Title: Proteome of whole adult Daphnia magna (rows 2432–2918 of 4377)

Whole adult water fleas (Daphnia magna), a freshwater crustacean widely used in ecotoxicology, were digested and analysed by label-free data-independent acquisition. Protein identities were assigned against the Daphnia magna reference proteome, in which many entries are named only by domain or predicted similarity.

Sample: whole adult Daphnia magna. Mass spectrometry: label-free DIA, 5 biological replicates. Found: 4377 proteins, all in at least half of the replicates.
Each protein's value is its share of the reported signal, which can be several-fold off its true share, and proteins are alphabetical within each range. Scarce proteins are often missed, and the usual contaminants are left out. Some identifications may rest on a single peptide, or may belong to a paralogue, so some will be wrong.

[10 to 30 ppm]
* AP-3 complex subunit mu-1 (APZ42_000407)
* Cubilin (APZ42_000750)
* Nuclear pore complex protein Nup155 (APZ42_000930)
* Uncharacterized protein (APZ42_001127)
* Chitotriosidase-1 (APZ42_001523)
* DNA damage-binding protein 1 (APZ42_001590)
* Putative Phosphatase 1 regulatory subunit 7 protein (APZ42_001772)
* Glyceraldehyde-3-phosphate dehydrogenase (APZ42_001809)
* Glycoside hydrolase family 31 TIM barrel domain-containing protein (APZ42_001975)
* Bucentaur (APZ42_002198)
* Replication factor C subunit 3 (APZ42_004333)
* Mitochondrial import inner membrane translocase subunit Tim16 (APZ42_004988)
* Tetraspanin (APZ42_005292)
* Putative Vitellogenin receptor (APZ42_005485)
* Peptidyl-prolyl cis-trans isomerase (APZ42_005527)
* Putative Zinc carboxypeptidase A 1 (APZ42_006761)
* Protein kinase domain-containing protein (APZ42_007053)
* Putative Serine threonine-protein kinase (APZ42_007190)
* HEAT shock factor-binding protein 1 (APZ42_007220)
* Uncharacterized protein (APZ42_007486)
* CUB domain-containing protein (APZ42_008138)
* Zinc carboxypeptidase A 1 (APZ42_008670)
* Uncharacterized protein (APZ42_009341)
* Uncharacterized protein (APZ42_009989)
* D-2-hydroxyglutarate dehydrogenase, mitochondrial (APZ42_010853)
* Protein DJ-1 (APZ42_010896)
* G-protein-coupled receptor 158 (APZ42_010949)
* Conserved oligomeric Golgi complex subunit 1 (APZ42_011077)
* Component of oligomeric Golgi complex 2 (APZ42_011169)
* WD repeat-containing protein (APZ42_011185)
* Uncharacterized protein (APZ42_011186)
* Leucine-zipper transcriptional regulator 1 (APZ42_011190)
* Fatty acyl-CoA reductase (APZ42_011250)
* Histone H4 (APZ42_011260)
* Protein FAM151A (APZ42_011278)
* Sodium-dependent phosphate transport protein 2B (APZ42_011305)
* Uncharacterized protein (APZ42_011339)
* Ras-related protein Rab-32 (APZ42_011381)
* COP9 signalosome complex subunit (APZ42_011507)
* C11.1 (APZ42_011575)
* 80 kDa nuclear cap-binding protein (APZ42_011579)
* Polyadenylate-binding protein 2 (APZ42_011581)
* Uncharacterized protein (APZ42_011620)
* Endoplasmic reticulum metallopeptidase 1 (APZ42_011672)
* NCBP2-AS2-like protein (APZ42_011709)
* Putative Caspase-1 (APZ42_011731)
* DNA polymerase interacting tpr containing protein of 47kD (APZ42_011734)
* Ion transport peptide (APZ42_011738)
* Dual adapter for phosphotyrosine and 3-phosphotyrosine and 3-phosphoinositide (APZ42_011760)
* Putative Serine/threonine-protein phosphatase 4 regulatory subunit 1 (APZ42_011762)
* Nardilysin (APZ42_011801)
* Tubulin-specific chaperone D (APZ42_011853)
* Alpha-mannosidase (APZ42_011854)
* Lymphokine-activated killer T-cell-originated protein kinase (APZ42_011863)
* Xanthine dehydrogenase (APZ42_011968)
* 39S ribosomal protein L18, mitochondrial (APZ42_012043)
* Acetyl-CoA carboxylase (APZ42_012084)
* Putative EH domain-binding protein 1 (APZ42_012091)
* Proteasome activator complex subunit (APZ42_012136)
* Vitellogenin domain-containing protein (APZ42_012146)
* NHL repeat-containing protein 2 (APZ42_012191)
* Solute carrier family 2, facilitated glucose transporter member (APZ42_012193)
* Peptidylprolyl isomerase (APZ42_012235)
* Putative Niemann-Pick C1 protein (APZ42_012422)
* Uncharacterized protein (APZ42_012474)
* Melanotransferrin (APZ42_012734)
* Histone H3 type-like protein (APZ42_012745)
* Phosphatidylinositol 4-kinase type 2 (APZ42_012796)
* Protein argonaute-1 (APZ42_012837)
* RNA cytidine acetyltransferase (APZ42_012839)
* Vitellogenin domain-containing protein (APZ42_013126)
* Microsomal triglyceride transfer protein large subunit (APZ42_013131)
* ABC protein, subfamily ABCF (APZ42_013171)
* Uridine kinase (APZ42_013173)
* FAS1 domain-containing protein (APZ42_013363)
* Threonylcarbamoyladenosine tRNA methylthiotransferase (APZ42_013390)
* Camp-dependent protein kinase catalytic subunit (APZ42_013575)
* Brefeldin A-inhibited guanine nucleotide-exchange protein (APZ42_013618)
* Polypeptide N-acetylgalactosaminyltransferase (APZ42_013797)
* Fibronectin type-III domain-containing protein (APZ42_013955)
* Uncharacterized protein (APZ42_013971)
* alpha-1,2-Mannosidase (APZ42_014098)
* Phosphate transporter (APZ42_014132)
* Long-chain-fatty-acid--CoA ligase 5 (APZ42_014234)
* Transcription factor A, mitochondrial (APZ42_014239)
* Calcium signal-modulating cyclophilin ligand (APZ42_014250)
* Mitochondrial import inner membrane translocase subunit Tim10 (APZ42_014298)
* Ugt36Ba (APZ42_014348)
* Tetratricopeptide repeat protein (APZ42_014458)
* Dolichyl-phosphate-mannose--protein mannosyltransferase (APZ42_014475)
* F-actin monooxygenase (APZ42_014476)
* Protoporphyrinogen oxidase (APZ42_014483)
* AFG3 2-like protein (APZ42_014630)
* Metallophos domain-containing protein (APZ42_014681)
* 6-phosphogluconate dehydrogenase, decarboxylating (APZ42_014694)
* Ras-related GTP-binding protein A (APZ42_014727)
* IDL peptide-like protein (APZ42_014772)
* KH domain-containing protein (APZ42_014830)
* Juvenile hormone-inducible protein (APZ42_014852)
* Putative Aminopeptidase N (APZ42_014876)
* Aminopeptidase N (APZ42_014897)
* Bestrophin homolog (APZ42_014915)
* Glutathione S-transferase kappa (APZ42_014917)
* Pre-mRNA-splicing factor SYF1 (APZ42_014947)
* Protein Peter pan (APZ42_015018)
* Septin (APZ42_015078)
* Pyridoxal phosphate homeostasis protein (APZ42_015098)
* Microtubule-actin cross-linking factor 1 (APZ42_015107)
* Protein kinase C (APZ42_015141)
* Ribonuclease kappa (APZ42_015157)
* Transmembrane protein 256 (APZ42_015261)
* RNA-binding EWS-like protein (APZ42_015302)
* Peptide-methionine (S)-S-oxide reductase (APZ42_015338)
* ZP domain-containing protein (APZ42_015383)
* Carboxypeptidase Q (APZ42_015389)
* Putative rRNA methyltransferase (APZ42_015421)
* Integrin alpha-PS4 (APZ42_015460)
* Uncharacterized protein (APZ42_015497)
* Bis(5'-adenosyl)-triphosphatase ENPP4 (APZ42_015530)
* E3 ubiquitin-protein ligase (APZ42_015736)
* Myb-binding protein 1A (APZ42_015737)
* Defense protein Hdd11 (APZ42_015738)
* Uncharacterized protein (APZ42_015745)
* Syntenin-1 (APZ42_015830)
* SEC14 protein 2 (APZ42_015843)
* Uncharacterized protein (APZ42_015844)
* NADPH--cytochrome P450 reductase protein (APZ42_015882)
* Golgi SNAP receptor complex member 1 (APZ42_015885)
* Dehydrogenase/reductase SDR family member 7 (APZ42_015889)
* CUB domain-containing protein (APZ42_015939)
* Dual specificity mitogen-activated protein kinase kinase (APZ42_015990)
* Clip-domain serine protease (APZ42_016047)
* Chitin synthase (APZ42_016085)
* Uncharacterized protein (APZ42_016086)
* Charged multivesicular body protein 2B (APZ42_016153)
* 2-methoxy-6-polyprenyl-1,4-benzoquinol methylase, mitochondrial (APZ42_016261)
* Non-specific serine/threonine protein kinase (APZ42_016307)
* TP53-regulated inhibitor of apoptosis 1 (APZ42_016318)
* Serine protease nudel (APZ42_016348)
* Protein-serine/threonine kinase (APZ42_016402)
* Proteasome assembly chaperone 2 (APZ42_016403)
* Golgi-specific brefeldin A-resistance guanine nucleotide exchange factor 1 (APZ42_016443)
* RNA-binding protein Nova-1 (APZ42_016490)
* F-box only protein 2 (APZ42_016504)
* Polypeptide N-acetylgalactosaminyltransferase (APZ42_016543)
* Metalloendopeptidase (APZ42_016554)
* DOMON domain-containing protein (APZ42_016619)
* Eukaryotic elongation factor 2 kinase (APZ42_016658)
* ADP-ribosylation factor-binding protein GGA1 (APZ42_016759)
* Uncharacterized protein (APZ42_016884)
* Tyrosine-protein kinase (APZ42_016993)
* Uncharacterized protein (APZ42_017135)
* Protein SGT1 (APZ42_017136)
* Endoplasmic reticulum-Golgi intermediate compartment protein (APZ42_017336)
* Drop dead (APZ42_017486)
* Sequestosome-1 (APZ42_017604)
* RNA helicase (APZ42_017641)
* Putative Sushi (APZ42_017643)
* TIMELESS/TIM-1-like protein (APZ42_017743)
* Chorion peroxidase-like protein (APZ42_017998)
* MARVEL domain-containing protein (APZ42_018039)
* Low-density lipoprotein receptor-related protein 2 (APZ42_018078)
* RCR-type E3 ubiquitin transferase (APZ42_018088)
* Pds5 (APZ42_018091)
* RNA helicase (APZ42_018093)
* Piwi protein 2 (APZ42_018095)
* Uncharacterized protein (APZ42_018156)
* Micronuclear linker histone polyprotein (APZ42_018351)
* Double oxidase: two peroxidase domains (APZ42_018439)
* Dynactin subunit 1 (APZ42_018521)
* 27 kDa hemolymph protein (APZ42_018530)
* 28S ribosomal protein S7 (APZ42_018632)
* Putative Pyroglutamyl-peptidase 1 pyroglutamyl-peptidase I pyrrolidone-carboxylate peptidase pgp-I pyroglutamyl aminopeptidase I PAP-I (APZ42_018656)
* Putative Luc7 protein 3 (APZ42_018668)
* Phenylalanyl-tRNA synthetase (APZ42_018675)
* Dual oxidase 2 (APZ42_018745)
* Protein RRP5 (APZ42_018784)
* Discoidin domain receptor (APZ42_018791)
* Putative Junctophilin-1 (APZ42_018839)
* Protein TGIF2-C20ORF24 (APZ42_018845)
* Inositol-3-phosphate synthase (APZ42_018913)
* Non-specific serine/threonine protein kinase (APZ42_018917)
* Cytochrome c oxidase assembly factor 6 (APZ42_018990)
* Wiskott-Aldrich syndrome protein family member (APZ42_019000)
* Tubulin gamma chain (APZ42_019002)
* Poly [ADP-ribose] polymerase (APZ42_019004)
* SAM50-like protein (APZ42_019072)
* Phosphatidylinositol-binding clathrin assembly protein (APZ42_019116)
* Putative Nucleolysin TIAR (APZ42_019122)
* SET and MYND domain-containing 5 protein (APZ42_019263)
* Serologically defined colon cancer antigen 1 (APZ42_019365)
* Cytochrome P450 4V2 (APZ42_019406)
* 5'-AMP-activated protein kinase catalytic subunit alpha-1 (APZ42_019487)
* Fumarylacetoacetate hydrolase domain-containing protein 2A (APZ42_019660)
* Chymotrypsin BI (APZ42_019737)
* RFS2 protein (APZ42_019775)
* Eukaryotic translation initiation factor 2D (APZ42_019817)
* Metabolite transport protein CsbC (APZ42_019843)
* Secreted protein acidic and rich in cysteine (APZ42_019844)
* Ubiquitin-like modifier-activating enzyme ATG7 (APZ42_019859)
* Toll-interacting protein (APZ42_019860)
* Phosphatidylinositide phosphatase SAC1 (APZ42_019862)
* Spermine synthase (APZ42_020014)
* Ah receptor-interacting protein (APZ42_020117)
* Popeye domain-containing protein 3 (APZ42_020159)
* 39S ribosomal protein L30, mitochondrial (APZ42_020228)
* Putative Aspartyl-tRNA synthetase (APZ42_020494)
* Cuticular protein (APZ42_020611)
* Uncharacterized protein (APZ42_020641)
* Immediate early response 3-interacting protein 1 (APZ42_020655)
* Charged multivesicular body protein (APZ42_020704)
* Glycolipid transfer protein domain-containing protein (APZ42_020760)
* Putative Caspase-9 (APZ42_020802)
* Transmembrane 7 superfamily member (APZ42_020989)
* Neurexin IV (APZ42_021018)
* Ankyrin repeat domain-containing protein 13C (APZ42_021093)
* Putative PIN2/TERF1-interacting telomerase inhibitor 1 (APZ42_021170)
* Spermatogenesis-associated protein (APZ42_021175)
* Uncharacterized protein (APZ42_021363)
* Flotillin-2 (APZ42_021496)
* Elongation factor Ts, mitochondrial (APZ42_021588)
* Uncharacterized protein (APZ42_021629)
* Putative Secreted protein (APZ42_021662)
* Ubiquitin thioesterase OTU1 (APZ42_021695)
* Bile salt-activated lipase (APZ42_021698)
* Transport and Golgi organization protein 2 (APZ42_021699)
* Secreted protein (APZ42_021728)
* Protein TBRG4 (APZ42_021745)
* Membrane glycoprotein lig-1 (APZ42_021751)
* Ribosome biogenesis protein BRX1 homolog (APZ42_021808)
* Protein kinase C (APZ42_022105)
* 39S ribosomal protein L37, mitochondrial (APZ42_022109)
* Uncharacterized protein (APZ42_022146)
* Zinc finger protein RP-8 (APZ42_022193)
* Neurochondrin (APZ42_022196)
* Delta-1-pyrroline-5-carboxylate synthase (APZ42_022327)
* Nuclear pore complex protein Nup133 (APZ42_022409)
* Centrosome-associated-like protein (APZ42_022411)
* Uncharacterized protein (APZ42_022455)
* Arb2 domain-containing protein (APZ42_022514)
* peroxidase (APZ42_022563)
* Glutamate-rich WD repeat-containing protein (APZ42_022564)
* Acetyl-CoA acetyltransferase, cytosolic (APZ42_022622)
* SURF1-like protein (APZ42_022692)
* Protocadherin Fat (APZ42_022852)
* WD repeat-containing protein (APZ42_022857)
* Second mitotic wave missing (APZ42_022861)
* Mitochondrial carrier 2 (APZ42_022862)
* DnaJ protein 1 (APZ42_022931)
* Serine/threonine-protein phosphatase 2A activator (APZ42_022941)
* Calcium-activated chloride channel regulator 2 (APZ42_022978)
* Pathogen-related protein (APZ42_022981)
* Cytochrome c oxidase assembly factor 7 (APZ42_022995)
* Alpha-mannosidase (APZ42_023124)
* Cuticle-like protein (APZ42_023126)
* Putative Cuticular protein (APZ42_023141)
* U1 small nuclear ribonucleoprotein 70 kDa (APZ42_023324)
* Uncharacterized protein (APZ42_023356)
* ADF-H domain-containing protein (APZ42_023436)
* Putative SH3 domain-containing kinase-binding protein (APZ42_023495)
* Laminin subunit gamma-3 (APZ42_023526)
* Serine/threonine-protein kinase 38 (APZ42_023822)
* Spalt-like protein (APZ42_023825)
* Serologically defined colon cancer antigen 1 (APZ42_023839)
* Ubiquitin carboxyl-terminal hydrolase (APZ42_023866)
* Dynactin subunit 1 (APZ42_023903)
* Nucleoside diphosphate kinase (APZ42_023909)
* Glioma pathogenesis-related protein (APZ42_024055)
* Uncharacterized protein (APZ42_024123)
* ER membrane protein complex subunit (APZ42_024204)
* C1q domain-containing protein (APZ42_024304)
* Contactin-associated protein 1 (APZ42_024309)
* G-protein-signaling modulator 2 (APZ42_024451)
* Serine proteinase stubble (APZ42_024500)
* Ras-related C3 botulinum toxin substrate (APZ42_024503)
* Ricin B-type lectin domain-containing protein (APZ42_024519)
* Complex I-B14.7 (APZ42_024541)
* Actin 6A-like protein (APZ42_024542)
* Uncharacterized protein (APZ42_024548)
* Alpha-methylacyl-CoA racemase (APZ42_024659)
* Mothers against decapentaplegic homolog (APZ42_024721)
* ZP domain-containing protein (APZ42_024774)
* ATPase family AAA domain-containing protein 1-A (APZ42_024782)
* Sjoegren syndrome/scleroderma autoantigen (APZ42_024814)
* Glycosyltransferase 25 family member (APZ42_024915)
* Tubulin polyglutamylase TTLL1 (APZ42_024925)
* Phosphatidylinositol-4,5-bisphosphate 4-phosphatase (APZ42_025032)
* Heterogeneous nuclear ribonucleoprotein F (APZ42_025066)
* Guanylyl cyclase-activating protein 2 (APZ42_025179)
* Neuronal calcium sensor 2 (APZ42_025198)
* VWFD domain-containing protein (APZ42_025394)
* Vitellogenin domain-containing protein (APZ42_025395)
* 4-coumarate--CoA ligase (APZ42_025441)
* 4-coumarate--CoA ligase 3-like protein (APZ42_025443)
* NAD(P)(+)--arginine ADP-ribosyltransferase (APZ42_025446)
* Putative Transforming acidic coiled-coil-containing protein 3 (APZ42_025665)
* Fatty acyl-CoA reductase (APZ42_025678)
* Neuropathy target esterase sws (APZ42_025787)
* Torsin-like protein (APZ42_025860)
* Complexin (APZ42_025904)
* Chitin-binding type-2 domain-containing protein (APZ42_025924)
* Poly(U)-binding-splicing factor PUF60 (APZ42_025988)
* Tubulin--tyrosine ligase protein 12 (APZ42_025992)
* alpha-1,2-Mannosidase (APZ42_026053)
* Lipid storage droplets surface-binding protein (APZ42_026096)
* 60S ribosomal export protein NMD3 (APZ42_026098)
* Septin (APZ42_026103)
* NAD(+) kinase (APZ42_026104)
* Methionine aminopeptidase (APZ42_026106)
* Peptidyl-prolyl cis-trans isomerase (APZ42_026112)
* Coiled-coil domain-containing protein 86 (APZ42_026113)
* Importin-11 (APZ42_026376)
* Armadillo repeat-containing protein 1 (APZ42_026381)
* Ankyrin-like protein (APZ42_026486)
* NFX1-type zinc finger-containing protein 1 (APZ42_026489)
* NEDD8-activating enzyme E1 regulatory subunit (APZ42_026495)
* NEDD8-activating enzyme E1 catalytic subunit (APZ42_026496)
* Nuclear pore complex protein Nup155 (APZ42_026545)
* DnaJ subfamily C member 7 (APZ42_026620)
* Cyclin-Y (APZ42_026625)
* Tetraspanin (APZ42_026662)
* Nicastrin (APZ42_026767)
* Cleavage stimulation factor 64 kDa subunit (APZ42_026850)
* 28S ribosomal protein S27 (APZ42_026864)
* Clip-domain serine protease (APZ42_026929)
* Methyltransferase 7A-like protein (APZ42_027076)
* Cytochrome P450 27C1 (APZ42_027193)
* Hydroxyacid oxidase (APZ42_027201)
* Lethalmalignant blood neoplasm 1 protein (APZ42_027210)
* Putative Ubiquitin carboxyl-terminal hydrolase 10 (APZ42_027245)
* Uncharacterized protein (APZ42_027272)
* Uncharacterized protein (APZ42_027276)
* WH2 domain-containing protein (APZ42_027284)
* Myosin-VIIa (APZ42_027285)
* Lipopolysaccharide-responsive and beige anchor protein (APZ42_027286)
* Chloride channel protein (APZ42_027289)
* Saccharopine dehydrogenase oxidoreductase (APZ42_027295)
* Osteoclast-stimulating factor (APZ42_027298)
* Thymidylate synthase (APZ42_027308)
* E3 ubiquitin-protein ligase (APZ42_027334)
* Putative Tumor protein D54 (APZ42_027421)
* BAG domain-containing protein (APZ42_027436)
* Lysozyme (APZ42_027468)
* DNA-directed RNA polymerase subunit (APZ42_027562)
* Putative Splicing factor 3B subunit 2 (APZ42_027607)
* Death-associated protein kinase 2 (APZ42_027628)
* Titin (APZ42_027672)
* Chitin deacetylase 4-like protein (APZ42_027787)
* Centromere/kinetochore protein zw10 (APZ42_027873)
* Proline dehydrogenase (APZ42_028071)
* cGMP-dependent protein kinase (APZ42_028077)
* NIF3-like protein 1 (APZ42_028080)
* Cuticle protein (APZ42_028085)
* Uncharacterized protein (APZ42_028162)
* N-acetylserotonin O-methyltransferase protein (APZ42_028177)
* TBC domain-containing protein kinase protein (APZ42_028197)
* 28S ribosomal protein S23, mitochondrial (APZ42_028260)
* AP-1 complex subunit mu-1 (APZ42_028262)
* Circadian clock-controlled protein (APZ42_028321)
* Chordin (APZ42_028433)
* Chorion peroxidase (APZ42_028566)
* Ferric-chelate reductase 1 (APZ42_028572)
* Uncharacterized protein (APZ42_028669)
* Dehydrogenase/reductase SDR family member 7C-B (APZ42_028678)
* Protein-L-isoaspartate O-methyltransferase (APZ42_028695)
* General vesicular transport factor p115 (APZ42_028742)
* Large proline-rich protein BAT2 (APZ42_028776)
* Vesicular integral-membrane protein VIP36 (APZ42_028784)
* Fasciclin-1 (APZ42_028848)
* Neprilysin 5 (APZ42_028866)
* UBX domain-containing protein (APZ42_028966)
* Signal transducing adapter molecule 1 (APZ42_029208)
* Presenilin (APZ42_029283)
* Protein unc-45 homolog B (APZ42_029340)
* COX assembly mitochondrial protein (APZ42_029356)
* Cuticle protein (APZ42_029385)
* Cytoplasmic FMR1-interacting protein 2 (APZ42_029678)
* Ubiquitin carboxyl-terminal hydrolase FAF-X (APZ42_029819)
* Putative Hdac6 (APZ42_030032)
* Putative DNA polymerase epsilon subunit 3 (APZ42_030168)
* Serine/threonine-protein phosphatase PGAM5, mitochondrial (APZ42_030266)
* Galactosylgalactosylxylosylprotein 3-beta-glucuronosyltransferase (APZ42_030357)
* Alpha-mannosidase (APZ42_030474)
* NAD-dependent deacetylase sirtuin-2 (APZ42_030477)
* Armadillo repeat-containing protein (APZ42_030479)
* Chloride channel protein (APZ42_030506)
* Syntaxin-binding 5-like protein (APZ42_030520)
* Uncharacterized protein (APZ42_030557)
* Replication protein A subunit (APZ42_030620)
* Nuclear pore complex protein Nup160 (APZ42_030621)
* Uncharacterized protein (APZ42_030623)
* C05D11.1-like protein (APZ42_030706)
* Putative FK506-binding protein 15 (APZ42_030707)
* RNA-splicing ligase RtcB homolog (APZ42_030794)
* Serpin B13 (APZ42_030798)
* Xylose isomerase (APZ42_030799)
* Methyltransf_21 domain-containing protein (APZ42_030805)
* Uncharacterized protein (APZ42_030827)
* C1q domain-containing protein (APZ42_030861)
* Fibronectin type-III domain-containing protein (APZ42_030896)
* Dimethylargininase (APZ42_030964)
* Leucyl-tRNA synthetase (APZ42_030994)
* CDGSH iron-sulfur domain-containing protein 3, mitochondrial (APZ42_031174)
* PERQ amino acid-rich with GYF domain-containing protein (APZ42_031212)
* CutA protein (APZ42_031258)
* FoP_duplication domain-containing protein (APZ42_031329)
* Guanine deaminase (APZ42_031670)
* ERO1 alpha-like protein (APZ42_031700)
* Coronin (APZ42_031766)
* Semaphorin-2A (APZ42_031771)
* Fibrillar collagen NC1 domain-containing protein (APZ42_032075)
* Neutral ceramidase (APZ42_032186)
* Vacuole membrane protein (APZ42_032225)
* UPAR/Ly6 domain-containing protein (APZ42_032296)
* Epimerase domain-containing protein (APZ42_032523)
* Uncharacterized protein (APZ42_032553)
* Serine Protease inhibitor dipetalogastin-like protein (APZ42_032556)
* WD repeat-containing protein 55 homolog (APZ42_032634)
* N-acetylated-alpha-linked acidic dipeptidase-like protein (APZ42_032640)
* Peptidase_M14 domain-containing protein (APZ42_032641)
* Uncharacterized protein (APZ42_032655)
* 39S ribosomal protein L28, mitochondrial (APZ42_032704)
* Androgen-induced gene 1 protein (APZ42_032705)
* Pancreatic triacylglycerol lipase (APZ42_032747)
* Chitinase domain-containing protein 1 (APZ42_032916)
* Calcium-activated chloride channel regulator 2 (APZ42_033001)
* Long-chain fatty acid transport protein 4 (APZ42_033021)
* ADP-ribosylation factor protein 2 (APZ42_033303)
* Bicaudal D (APZ42_033472)
* Mitochondrial import receptor subunit TOM22 homolog (APZ42_033479)
* Cytochrome c oxidase assembly protein COX20, mitochondrial (APZ42_033489)
* Pyridoxal-dependent decarboxylase domain-containing protein (APZ42_033661)
* Eukaryotic translation initiation factor 4E type (APZ42_033667)
* Collagen iv alpha 1 chain (APZ42_034076)
* NADH dehydrogenase [ubiquinone] 1 alpha subcomplex assembly factor 4 (APZ42_034099)
* Uridine/cytidine kinase (APZ42_034170)
* Uncharacterized protein (APZ42_034334)
* Uncharacterized protein (APZ42_034374)
* Double-strand break repair protein (APZ42_034386)
* N-acetyltransferase protein NAT1 (APZ42_034407)
* L-fucose kinase (APZ42_034439)
* Cytidine deaminase (APZ42_034457)
* p21-activated protein kinase-interacting protein 1 (APZ42_034480)
* DNA repair protein RAD50 (APZ42_034515)
* Hemoglobin (Dhb1)
* PRP6 homolog (EOG090X017X)
* Crooked neck protein (EOG090X01R1)
* DNA topoisomerase I (EOG090X0296)
* Nucleolar GTP-binding protein 1 (EOG090X02QX)
* DnaJ subfamily C member (EOG090X03AJ)
* Alpha-(1,6)-fucosyltransferase (EOG090X03KK)
* RING-type E3 ubiquitin transferase (EOG090X03TK)
* EOG090X04VI (EOG090X04VI)
* Vacuolar protein sorting-associated protein 26 (EOG090X05H4)
* U3 small nucleolar RNA-associated protein 15 homolog (EOG090X05X9)
* EOG090X06E3 (EOG090X06E3)
* Histone acetyltransferase type B catalytic subunit (EOG090X06NC)
* GPN-loop GTPase (EOG090X072H)
* Decapping protein 1 (EOG090X07B6)
* Ribosome biogenesis protein NOP53 (EOG090X07H9)
* EOG090X07YX (EOG090X07YX)
* EOG090X08AZ (EOG090X08AZ)
* Protein farnesyltransferase/geranylgeranyltransferase type-1 subunit alpha (EOG090X08PK)
* EOG090X09ZA (EOG090X09ZA)
* Ubiquitin-like-conjugating enzyme ATG3 (EOG090X0AKX)
* EOG090X0ARF (EOG090X0ARF)
* EOG090X0ARU (EOG090X0ARU)
* EOG090X0BA8 (EOG090X0BA8)
* Phosphomannomutase (EOG090X0BFR)
* Ribosome biogenesis protein NSA2 homolog (EOG090X0BLH)
* CDP-diacylglycerol--inositol 3-phosphatidyltransferase (EOG090X0BWK)
* EOG090X0D1G (EOG090X0D1G)
* 39S ribosomal protein L16, mitochondrial (EOG090X0DE4)
* NADH dehydrogenase [ubiquinone] iron-sulfur protein 4, mitochondrial (EOG090X0DNW)
* EOG090X0ESA (EOG090X0ESA)
* 39S ribosomal protein L19, mitochondrial (EOG090X0F2L)
* Small ribosomal subunit protein mS26 (EOG090X0FQ9)
* Ca2+ binding protein (EOG090X0GKM)
* EOG090X0GPG (EOG090X0GPG)
* EOG090X0GY7 (EOG090X0GY7)
* Coiled-coil domain-containing protein 43 (EOG090X0H15)
* EOG090X0HTT (EOG090X0HTT)
* Dynactin subunit 6 (EOG090X0I48)
* Multifunctional methyltransferase subunit TRM112-like protein (EOG090X0LTV)
* Down-regulator of transcription 1 (EOG090X0LUS)
* DNA-directed RNA polymerases I, II, and III subunit RPABC5 (EOG090X0PCK)
* MRP1 (mrp1)